**MIEF1 (Mitochondrial dynamics protein MIEF1), Homo sapiens**

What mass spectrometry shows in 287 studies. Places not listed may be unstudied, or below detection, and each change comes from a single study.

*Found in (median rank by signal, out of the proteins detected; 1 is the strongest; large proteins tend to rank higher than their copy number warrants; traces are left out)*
• VL-17A cells  #1200 of 6100 (1 study)
• hippocampus  #1500 of 5300 (1 study)
• pancreatic cancer cells  #1600 of 4000 (1 study)
• CA1 region of hippocampus  #1800 of 5300 (1 study)
• rectal cancer  #1600 of 4000 (1 study)
• diffuse intrinsic pontine glioma cells  #1400 of 2600 (1 study)
• entorhinal cortex  #2100 of 4800 (1 study)
• A431 cells  #2100 of 4400 (1 study)
• jejunal enteroids  #2600 of 6700 (1 study)
• proximal tubular epithelial cells  #2700 of 6400 (1 study)
• jejunal enterocytes  #2600 of 6200 (1 study)
• melanoma cells  #3000 of 7400 (1 study)
• jejunal mucosa  #2800 of 6400 (1 study)
• RPMI-8226 cells  #2400 of 4500 (2 studies, 440 to 4300)
• NCI-H929 cells  #3300 of 8500 (1 study)
• OCI-AML2 cells  #2400 of 4400 (1 study)
• LNCaP AI cells  #2900 of 6700 (1 study)
• SK-MEL-2 cells  #2900 of 6600 (1 study)
• HL-60 cells  #2600 of 5400 (3 studies, 2300 to 3500)
• MD55A3 cells  #3200 of 7700 (1 study)
• ovarian tumor  #3400 of 8900 (1 study)
• prefrontal cortex  #3400 of 8500 (1 study)
• H441 cells  #3200 of 7700 (2 studies, 3100 to 3400)
• A2780 cells  #3200 of 7300 (3 studies, 2600 to 4400)
• 293T cells (Homo sapiens with Severe acute respiratory syndrome coronavirus 2)  #3300 of 7600 (1 study)
• 293T cells  #3300 of 7600 (1 study)
• differentiated neural progenitor cells  #3000 of 5900 (1 study)
• RKO cells  #3200 of 7100 (2 studies, 2700 to 3800)
• embryoid bodies  #3300 of 7200 (1 study)
• cancer cell lines  #3300 of 6900 (2 studies, 3200 to 3300)
• Hs 578T cells  #3000 of 5600 (2 studies, 2600 to 3300)
• Huh7 cells (Homo sapiens with Severe acute respiratory syndrome coronavirus 2)  #3400 of 7600 (1 study)
• OVSAHO cells  #2800 of 5000 (1 study)
• colorectal adenoma  #3100 of 6300 (2 studies, 3000 to 3200)
• TEX cells  #3300 of 6800 (1 study)
• pericytes (Homo sapiens with Severe acute respiratory syndrome coronavirus 2)  #3200 of 6500 (1 study)
• LNCaP cells  #3100 of 6000 (1 study)
• GSC456 glioblastoma stem cells  #3400 of 7000 (1 study)
• HEK293T cells  #3500 of 7200 (16 studies, middle half 2500 to 4300)
• U937 cells  #3500 of 7300 (1 study)
• JJN-3 cells  #3800 of 8400 (1 study)
• iPSC-derived neural cells  #3800 of 8300 (1 study)
• OCI-AML3 cells  #2700 of 4300 (1 study)
• pericytes (Homo sapiens with Human immunodeficiency virus 1 with Severe acute respiratory syndrome coronavirus 2)  #3400 of 6500 (1 study)
• THP-1 cells  #3300 of 6100 (6 studies, 2100 to 4700)
• HEK293A cells  #2800 of 4400 (1 study)
• MDA-MB-231 cells  #3200 of 5600 (8 studies, middle half 2400 to 5200)
• SK-BR-3 cells  #3200 of 5600 (1 study)
• HT-1080 cells  #4000 of 8900 (1 study)
• HCT-15 cells  #3300 of 5900 (2 studies)
• SW620 cells  #3500 of 6800 (3 studies, 2900 to 4200)
• HLE-B3 cells  #3000 of 4600 (1 study)
• CD4+ T cells  #3800 of 7700 (1 study)
• MelJuSo cells  #3600 of 6700 (1 study)
• OCI-Ly1 cells  #3900 of 7900 (1 study)
• perirhinal cortex  #3100 of 4900 (1 study)
• A375 cells  #4000 of 8100 (3 studies, 3600 to 5600)
• induced pluripotent stem cells  #4000 of 7800 (5 studies, 3200 to 4700)
• KCNR cells  #4200 of 8700 (1 study)
• HCT116 cells  #3900 of 7600 (10 studies, middle half 3200 to 4800)
• left ventricle  #3200 of 5000 (1 study)
• MCF10A cells  #3700 of 6800 (4 studies, 3000 to 4000)
• stem cell-derived islets  #3100 of 4700 (1 study)
• MAST109 cells  #4200 of 8700 (1 study)
• HepG2 cells  #4000 of 7700 (9 studies, middle half 3400 to 4400)
• IGROV1 cells  #3300 of 5200 (1 study)
• iPSC-derived neurons  #4000 of 7500 (4 studies, 2100 to 4900)
• BT-549 cells  #3200 of 4800 (1 study)
• MEG-01 cells  #4000 of 7400 (1 study)
• HEK293 cells  #3900 of 7200 (20 studies, middle half 3400 to 4500)
• pericytes  #3700 of 6500 (1 study)
• cerebral organoids  #3600 of 6100 (2 studies, 2600 to 4700)
• foreskin fibroblasts  #3900 of 7200 (1 study)
• MV4-11 cells  #3900 of 7000 (4 studies, 2100 to 5500)
• medulloblastoma  #4200 of 8200 (1 study)
• DLD-1 cells  #4100 of 7800 (2 studies, 3200 to 5000)
• CD4+ CAR-T cells  #3300 of 5100 (1 study)
• WM239A cells  #4000 of 7200 (1 study)
• medulloblastoma tumor  #4300 of 8300 (1 study)
• iPSC-derived retinal pigment epithelium  #4100 of 7600 (1 study)
• SNU-C5 cells (Homo sapiens with Escherichia coli)  #4500 of 9100 (1 study)
• T47D cells  #3400 of 5200 (2 studies, 3100 to 3700)
• SNU-C5 cells  #4200 of 8000 (1 study)
• EBC-1 cells  #4000 of 7100 (1 study)
• lung adenocarcinoma cells  #4000 of 7100 (2 studies, 3800 to 4200)
• SUM159PT cells  #3700 of 6000 (2 studies)
• left atrium  #3500 of 5300 (1 study)
• MIA PaCa-2 cells  #4000 of 6800 (3 studies, 3200 to 5500)
• JHOC-5 cells  #4000 of 6900 (2 studies, 2600 to 5400)
• hepatocytes  #3500 of 5200 (1 study)
• MDA-MB-468 cells  #4400 of 8200 (2 studies, 2800 to 6000)
• mobilized peripheral blood CD34+ cells  #4400 of 8300 (1 study)
• AGS cells  #3500 of 5300 (3 studies, 3200 to 3900)
• bone marrow plasma cells  #3800 of 5900 (1 study)
• MDA-MB-231-LM2 cells  #3700 of 5600 (1 study)
• enteroids  #3900 of 6300 (1 study)
• OE33 cells  #3600 of 5500 (1 study)
• HUVEC  #3800 of 6000 (1 study)
• Mast97 cells  #4600 of 8700 (1 study)
• intestinal organoid monolayers (Homo sapiens with microbial community)  #4000 of 6300 (1 study)
• Flp-In T-REx 293 cells  #4500 of 8300 (1 study)
• right atrium  #3600 of 5300 (1 study)
• DAOY cells  #4200 of 7000 (1 study)
• neural stem cells  #4600 of 8400 (2 studies, 4100 to 5100)
• Jurkat cells  #4500 of 8000 (4 studies, 3100 to 5600)
• Huh7 cells  #4400 of 7600 (7 studies, 2500 to 7000)
• SW1990 cells  #4200 of 7000 (1 study)
• H460 cells  #4100 of 6500 (1 study)
• SW480 cells  #4300 of 7200 (2 studies)
• MM.1S cells  #4200 of 6900 (4 studies, 3000 to 5100)
• THP-1 macrophages  #3800 of 5600 (1 study)
• cancer-associated fibroblasts  #4100 of 6400 (1 study)
• induced neurons  #4800 of 8700 (2 studies, 4200 to 5400)
• Huh7 cells (Homo sapiens with MERS coronavirus)  #4200 of 6900 (1 study)
• valve interstitial cells  #4500 of 7600 (1 study)
• K562 cells  #4300 of 7000 (14 studies, middle half 3500 to 4600)
• NCI-H2030 cells  #4100 of 6200 (1 study)
• lymphoma cell lines  #4900 of 9100 (1 study)
• neural progenitor cells  #4400 of 7300 (3 studies, 4000 to 5300)
• DU145 cells  #4000 of 6000 (1 study)
• Calu-3 cells  #4400 of 7400 (1 study)
• K029A cells  #4200 of 6600 (1 study)
• skin tumor  #4200 of 6500 (1 study)
• BT-474 cells  #4000 of 5800 (4 studies, 3300 to 6700)
• N/TERT-1 keratinocytes  #4300 of 6900 (1 study)
• SH-SY5Y cells  #4700 of 7900 (6 studies, 2700 to 5800)
• iPSC-derived cardiomyocytes  #4900 of 8500 (2 studies, 3900 to 5900)
• 1321N1 cells  #5500 of 11000 (1 study)
• embryonic stem cells  #5100 of 9300 (2 studies, 4400 to 5900)
• SEM cells  #4800 of 8100 (1 study)
• Caco-2 cells (Homo sapiens with Severe acute respiratory syndrome coronavirus 2)  #4100 of 5900 (2 studies, 3100 to 5100)
• KM12C cells  #4400 of 6800 (1 study)
• BE(2)-C cells  #4600 of 7400 (1 study)
• AML cells  #4400 of 6600 (1 study)
• OV231 cells  #4500 of 7200 (1 study)
• Flp-In 293 cells  #4700 of 7700 (1 study)
• organotypic epidermis  #4400 of 6700 (1 study)
• QBI-293 cells  #4500 of 7000 (1 study)
• leukemic stem/progenitor cells  #4800 of 7800 (1 study)
• A549 cells  #4700 of 7400 (4 studies, 3800 to 5400)
• HFFF-TERT fibroblasts (Homo sapiens with Vaccinia virus)  #4700 of 7200 (1 study)
• Ramos cells  #4600 of 6800 (1 study)
• iPSC-derived neuronal cells  #4800 of 7600 (1 study)
• HaCaT cells (Homo sapiens with Human alphaherpesvirus 1)  #4500 of 6600 (1 study)
• CD8+ CAR-T cells  #4400 of 6400 (1 study)
• KM12SM cells  #4600 of 6700 (1 study)
• BT-20 cells  #5000 of 8100 (1 study)
• SK-MEL-28 cells  #5800 of 11000 (1 study)
• HT-29 cells  #5100 of 8300 (2 studies, 4000 to 6200)
• prostate cancer cells  #5100 of 8400 (2 studies, 4300 to 5900)
• D283 Med cells  #5500 of 9600 (1 study)
• HFFF-TERT fibroblasts  #4700 of 7000 (1 study)
• HAP1 cells  #4800 of 7100 (9 studies, middle half 4300 to 5000)
• osteosarcoma cells  #4800 of 7100 (1 study)
• Calu-3 cells (Homo sapiens with Severe acute respiratory syndrome coronavirus 2)  #4900 of 7500 (2 studies, 4700 to 5100)
• NALM-6 cells  #5100 of 8100 (1 study)
• pancreatic neuroendocrine neoplasm  #4700 of 7000 (1 study)
• microglia  #4800 of 7200 (1 study)
• NB1 cells  #5200 of 8300 (2 studies, 4200 to 6300)
• colon goblet cells  #4700 of 6800 (1 study)
• U2OS cells  #5200 of 8300 (4 studies, 2300 to 6500)
• LP-1 cells  #5300 of 8100 (1 study)
• iPSC-derived dopaminergic neurons  #5500 of 8800 (1 study)
• HMy2.C1R cells  #5200 of 7700 (1 study)
• LS180 cells  #6200 of 11000 (1 study)
• Caco-2 cells  #5100 of 7400 (1 study)
• trophectoderm-like cells  #5600 of 8600 (1 study)
• SK-N-BE(2) cells  #5200 of 7600 (1 study)
• T-REx-293 cells  #5700 of 8900 (1 study)
• HaCaT cells  #5500 of 8100 (2 studies, 4400 to 6600)
• SW1463 cells  #5800 of 8600 (1 study)
• OPM-2 cells  #5600 of 8100 (1 study)
• HEK293 Flp-In cells  #5800 of 8400 (1 study)
• iPSC-derived macrophages  #6000 of 9100 (1 study)
• kidney tubular epithelial cells  #6300 of 9200 (1 study)
• Merkel cell carcinoma xenograft tumor (Homo sapiens with Mus musculus)  #6800 of 11000 (1 study)

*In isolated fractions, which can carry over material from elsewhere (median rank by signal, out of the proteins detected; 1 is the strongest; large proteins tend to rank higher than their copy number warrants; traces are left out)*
• K562 cells, mitochondria soluble fraction  #330 of 2200 (1 study)
• HEK293 cells, mitochondria  #670 of 4400 (2 studies, 360 to 990)
• HEK293T cells, mitochondria  #660 of 2800 (1 study)

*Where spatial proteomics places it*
• mitochondrion  NCI-H1568 cells, NCI-H1975 cells, NCI-H2009 cells, Flp-In 293 cells, liver, HEK293 cells, A549 cells
• mitochondrial membrane  HCC827 cells, MCF7 cells, NCI-H322 cells

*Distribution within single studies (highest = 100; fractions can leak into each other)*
• HCC1569 cells 100, BT-549 cells 83, HCC1937 cells 81, SK-BR-3 cells 75, down to MCF7 cells 47
• RKO cells 100, induced pluripotent stem cells 78, HT-29 cells 56
• SH-4 cells 100, SK-MEL-1 cells 79, SK-MEL-3 cells 72, G-361 cells 52, down to RPMI-7951 cells 38
• MN-60 cells 100, TANOUE cells 87, MOLT-14 cells 73, MOLT-13 cells 69, down to COG-LL-394h cells 33
• HepG2 cells 100, PH5CH hepatocytes 73, Hep3B cells 73, HuH-6 cells 63, down to SNU-387 cells 38
• HepG2 cells 100, PH5CH cells 73, Hep3B cells 73, PH5CH-LTm cells 64, down to SNU-387 cells 38
• fractions of HEK293T cells: REEP5-positive ER membrane vesicles 100, microsomes 33, whole 24
• fractions of MDA-MB-231 cells: motile vesicles 100, blebbisomes 60, large extracellular vesicles 43

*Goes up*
• FBL knockdown vs scrambled control, 96 h — cultured human cells — 1.6x (n=3)
• rosiglitazone vs solvent control — adipocytes differentiated in culture from stromal vascular fraction cells of human subcutaneous adipose tissue — 3.6x (n=7)
• 5 µM FRB44 vs untreated — patient-derived GNS166 glioma stem cells cultured as adherent neural stem cell cultures — 1.6x (n=4)
• E326K GCase overexpression vs empty vector — human Flp-In T-REx HEK293 cells inducibly expressing V5-FLAG-tagged GCase or empty vector — 1.3x (n=2)
• L444P GCase overexpression vs empty vector — human Flp-In T-REx HEK293 cells inducibly expressing V5-FLAG-tagged GCase or empty vector — 1.3x (n=2)
• GTPBP8 knockout vs wild type — mitochondria isolated from human HEK293 cells — 1.6x (n=3)
• hypoxia (1% O2, 1 week) vs normoxia (21% O2) — human HEK293 wild-type cells — 2.1x (n=3)
• Torin2 (24 h) vs DMSO — human HMC3 microglial cells — 1.7x (n=3)
• Ngn2-induced neurons (18 days) vs hiPSCs — human hiPSC-derived Ngn2-induced neurons vs human hiPSCs — 2.6x (n=2)
• day 10 vs day 0 of neuronal differentiation — H9 human embryonic stem cells differentiating into induced neurons by NGN2 induction — 1.4x (n=2)
• day 12 vs day 0 of neuronal differentiation — H9 human embryonic stem cells differentiating into induced neurons by NGN2 induction — 1.3x (n=2)
• ATG12 knockout vs wild type — day-12 induced neurons derived from human H9 embryonic stem cells — 1.4x (n=3)
• iPSC 201B7 vs parental dermal fibroblasts — human induced pluripotent stem cells 201B7 vs human dermal fibroblasts HDF1388 in culture — 3.5x (n=3)
• day 10 of neuronal differentiation vs undifferentiated iPSCs — human KOLF2.1J iPSCs differentiated into neurons in culture — 2.5x (n=5)
• day 14 of neuronal differentiation vs undifferentiated iPSCs — human KOLF2.1J iPSCs differentiated into neurons in culture — 3.1x (n=5)
• day 21 of neuronal differentiation vs undifferentiated iPSCs — human KOLF2.1J iPSCs differentiated into neurons in culture — 4.6x (n=5)
• day 28 of neuronal differentiation vs undifferentiated iPSCs — human KOLF2.1J iPSCs differentiated into neurons in culture — 1.9x (n=5)
• erdafitinib-resistant vs parental — human JMSU1 bladder cancer cells — 3.9x (n=3)
• 5 uM brequinar (7 days) vs DMSO — human PaTu-8902 pancreatic cancer cells — 1.4x (n=3)
• rosiglitazone vs DMSO (8 days) — in vitro differentiated human SGBS adipocytes — 1.7x (n=3)
• 10 µM TBBPS vs DMSO (8 days) — in vitro differentiated human SGBS adipocytes — 1.6x (n=4)
• 10 µM TCBPS vs DMSO (8 days) — in vitro differentiated human SGBS adipocytes — 1.6x (n=4)
• differentiation for 10 days vs undifferentiated, wild type — human SH-SY5Y neuroblastoma cells — 1.7x (n=3)
• long-term endurance training vs untrained, in men — vastus lateralis skeletal muscle of adult men — 1.4x (n=9)
• MPP8 knockout vs non-targeting control — human SK-N-BE2 neuroblastoma cells expressing Cas9 — 1.7x (n=3)

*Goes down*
• CR-1-31-B (10 nM, 36 h) vs DMSO — human A375 melanoma cells — quantified only in A375 DMSO (n=4)
• BRAF-inhibitor-resistant A375R vs parental A375, both DMSO-treated — BRAF-inhibitor-resistant human A375R melanoma cells selected with PLX4032 vs human A375 melanoma cells — quantified only in A375 DMSO (n=4)
• TGS1 knockdown vs control shRNA — human acute myeloid leukaemia cells — 1.6x (n=3)
• day 25 vs day 0 of differentiation — human cerebral organoids derived from stem cells — 1.5x (n=4)
• day 43 vs day 0 of differentiation — human cerebral organoids derived from stem cells — 1.8x (n=4)
• day 70 vs day 0 of differentiation — human cerebral organoids derived from stem cells — 2.2x (n=4)
• day 120 vs day 0 of differentiation — human cerebral organoids derived from stem cells — 2.3x (n=4)
• 14 days of differentiation (PBS) vs undifferentiated — human neural stem cells differentiated in culture for 14 days vs human neural stem cells in culture — 1.6x (n=3)
• GC7 vs untreated — human DU145 prostate cancer cells — quantified only in DU145 control (n=3)
• YRDC knockdown vs control knockdown, both in high threonine medium — human GSC456 glioblastoma stem cells — 1.3x (n=4)
• chronic heat stress 39 °C for 1 day vs 37 °C, Hsp90α knockout — human HEK293T cells — 1.7x (n=3)
• chronic heat stress 39 °C for 4 days vs 37 °C, Hsp90α knockout — human HEK293T cells — 1.8x (n=3)
• chronic heat stress 39 °C for 1 day vs 37 °C, Hsp90β knockout — human HEK293T cells — 1.7x (n=3)
• chronic heat stress 39 °C for 4 days vs 37 °C, Hsp90β knockout — human HEK293T cells — 2.1x (n=3)
• chronic BRAF-inhibitor resistant vs parental, both DMSO-treated — human K029A melanoma cells — 1.5x (n=3)
• LIN28A overexpression vs empty vector — human K562 cells stably transduced with a lentiviral vector — 1.3x (n=3)
• GC7 vs untreated — human LNCaP prostate cancer cells — 3.1x (n=3)
• TGF-β1 (10 days) vs untreated — human MCF10A cells — 1.3x (n=2)
• palbociclib (7 days) vs DMSO, in serum-containing medium — human MDA-MB-231 breast cancer cells — 1.7x (n=2)
• palbociclib (7 days) vs DMSO, serum-free medium for the last 24 h — human MDA-MB-231 breast cancer cells — 1.5x (n=3)
• TR-57 (150 nM, 48 h) vs DMSO vehicle — human MDA-MB-231 triple-negative breast cancer cells — 2.2x (n=11)
• 100 nM crenolanib vs DMSO control — human MOLM-14 acute myeloid leukemia cells — 1.3x (n=3)
• crenolanib plus HPI-1 combination vs DMSO control — human MOLM-14 acute myeloid leukemia cells — 1.3x (n=3)
• day 3 vs day 0 of neuronal induction, 2D culture — human ReNcell neural stem cells differentiated into neurons — 2.2x (n=2)
• day 8 vs day 0 of neuronal induction, 2D culture — human ReNcell neural stem cells differentiated into neurons — 1.9x (n=2)
• day 18 vs day 0 of neuronal induction, 2D culture — human ReNcell neural stem cells differentiated into neurons — 1.6x (n=2)
• 10 µM TBBPA vs DMSO (8 days) — in vitro differentiated human SGBS adipocytes — 2.8x (n=4)
• MZ1-resistant vs parental — human SUM159 breast cancer cells — 2.1x (n=4)
• temozolomide for 6 days vs untreated — human U251 glioblastoma cells under continuous temozolomide treatment — 1.9x (n=5)
• temozolomide for 10 days vs untreated — human U251 glioblastoma cells under continuous temozolomide treatment — 1.9x (n=5)

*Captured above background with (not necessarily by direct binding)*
• GTPBP8 S124A-BirA* vs mitochondrial targeting sequence-BirA* control — streptavidin pull-downs of biotinylated proteins from mitochondria of human HEK293 Flp-In T-REx cells expressing BirA* fusions — 2.9x (n=3)
• FLAG-TOM20 pull-down vs control pull-down — anti-FLAG pull-downs of mitochondria from human HEK293 Flp-In T-REx cells — 3x (n=4)
• NDUFAB1-FLAG pull-down vs wild-type control pull-down — anti-FLAG pull-downs from human HEK293T cells — 84x (n=3)
• GTPBP5::FLAG pull-down vs control HEK293T FLAG pull-down — anti-FLAG pull-downs from mitochondria of human HEK293T Flp-In T-REx cells — 81x (n=2)
• H1.2 pull-down vs empty beads — Strep-Tactin pull-downs from human HEK293T cell lysate — 22x (n=3)
• H1.2 pull-down vs beads only — Strep-tag pull-downs from human HEK293T cell lysate with recombinant H1.2 bait vs Strep-tag pull-downs from human HEK293T cell lysate with no bait protein — 10x (n=3)
• TOMM22-FLAG pull-down vs empty vector pull-down, both after tBu-PhoX crosslinking — anti-FLAG pull-downs from mitochondria of human HEK293T cells — quantified only in TOMM22-FLAG crosslinked (n=5)
• TurboID-TMEM120A vs TurboID-NES — streptavidin pull-downs from ER membrane fractions of human HEK293T cells treated with oleic acid — 4.9x (n=3)

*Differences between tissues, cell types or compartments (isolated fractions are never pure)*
• HT-29 cells vs iPSCs — Homo sapiens — 1.4x lower (n=3)
• HUVECs vs iPSCs — Homo sapiens — 3.4x higher (n=3)
• KURAMOCHI vs OVSAHO cells — Homo sapiens — 1.9x lower (n=6)
• MoVes vs small EVs — extracellular vesicles from human MDA-MB-231 breast cancer cells — quantified only in MoVes (n=3)

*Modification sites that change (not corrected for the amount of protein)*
• K127 ubiquitylation (diGly remnant) (B0QY95): GCN2 knockout vs AAVS1 control, both treated with azacytidine (4 h) — human HAP1 cells — 2.3x lower (n=3)
• K88 ubiquitylation (diGly remnant) (B0QY95): GCN2 knockout vs AAVS1 control, both treated with azacytidine (4 h) — human HAP1 cells — 2.8x lower (n=3)
• S55 phosphorylation (Q9NQG6): hypoxia and glucose deprivation vs normoxia and glucose-replete — human 5637 bladder cancer cells — 1.9x lower (n=3)
• S55 phosphorylation (B0QY95): Salmonella infection (30 min) vs uninfected — human HCT116 cells — 1.8x lower (n=3)
• S55 phosphorylation (Q9NQG6): LB-100 (4 µM, 12 h) vs untreated — human SW-480 colorectal adenocarcinoma cells — 2.1x lower (n=4)
• S59 phosphorylation (Q9NQG6): 10% serum (10 min) vs untreated — human cardiac myocytes (HCM) in culture — 1.7x higher (n=4)
• S59 phosphorylation (Q9NQG6): MRTX1257 (24 h) vs DMSO — human NCI-H358 lung cancer cells — 1.3x lower (n=4)
• S59 phosphorylation (B0QY95): DYRK1A(WT)-SFB overexpression vs parental — human RPE-1 retinal pigment epithelial cells — 1.5x higher (n=4)
• S59 phosphorylation (B0QY95): kinase-dead DYRK1A(K188R)-SFB vs wild-type DYRK1A-SFB overexpression — human RPE-1 retinal pigment epithelial cells — 1.5x lower (n=4)
• S59 phosphorylation (B0QY95): 4 days vs 0 min of differentiation — human pluripotent stem cells differentiating into cerebral organoids — 1.4x higher (n=4)
• S59 phosphorylation (B0QY95): 8 days vs 0 min of differentiation — human pluripotent stem cells differentiating into cerebral organoids — 1.5x higher (n=4)
• S59 phosphorylation (Q9NQG6): MRTX1257 (24 h) vs DMSO — human SW837 colorectal cancer cells — 1.3x lower (n=4)
• S64 phosphorylation (Q9NQG6): 30 min anti-IgM stimulation vs unstimulated, both with DMSO solvent — human BL-2 Burkitt lymphoma cells — 1.6x higher (n=2)
• S79 phosphorylation (Q9NQG6): HBSS starvation (1 h) vs fed DMEM — human A549 cells — 2x lower (n=6)
• S79 phosphorylation (Q9NQG6): 10% serum (10 min) vs untreated — human cardiac myocytes (HCM) in culture — 2.9x lower (n=4)
• S79 phosphorylation (Q9NQG6): 10% serum (10 min) vs untreated — human HaCaT cells — 4.6x lower (n=4)
• S79 phosphorylation (Q9NQG6): 14H SGK inhibitor vs DMSO, both with IGF1 — human HEK293 cells — 1.5x lower (n=3)
• S79 phosphorylation (Q9NQG6): LB-100 (4 µM, 12 h) vs untreated — human SW-480 colorectal adenocarcinoma cells — 1.8x higher (n=4)
• S94 phosphorylation (Q9NQG6): 10% serum (10 min) vs untreated — human cardiac myocytes (HCM) in culture — 2.2x lower (n=4)
• S94 phosphorylation (Q9NQG6): 10% serum (10 min) vs untreated — human DLD-1 cells — 1.8x lower (n=4)
• S94 phosphorylation (Q9NQG6): 10% serum (10 min) vs untreated — human HaCaT cells — 1.6x lower (n=4)
• S94 phosphorylation (Q9NQG6): cisplatin for 24 h vs untreated, V5-CT45 cells — human OVCAR5 ovarian cancer cells — 1.8x lower (n=4)
• S94 phosphorylation (Q9NQG6): 2 µM rosiglitazone vs solvent control — differentiated human SGBS adipocytes at day 12 — 2.2x lower (n=4)
• S94 phosphorylation (Q9NQG6): differentiated adipocytes (solvent) vs preadipocytes — differentiated human SGBS adipocytes at day 12 vs human SGBS preadipocytes — quantified only in solvent (n=4)
• T58 phosphorylation (Q9NQG6): 10% serum (10 min) vs untreated — human DLD-1 cells — 1.7x lower (n=4)